**Aminotran_1_2 domain-containing protein (KYAT3) in Cavia porcellus [H0VF70]**

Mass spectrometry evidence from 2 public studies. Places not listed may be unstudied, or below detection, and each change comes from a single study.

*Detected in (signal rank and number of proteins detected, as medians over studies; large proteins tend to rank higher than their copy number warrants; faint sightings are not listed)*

retina; no. 560 of 6600 (1 study)
sclera; no. 650 of 6100 (1 study)
choroid; no. 680 of 6700 (1 study)
cochlea; no. 550 of 1300 (1 study)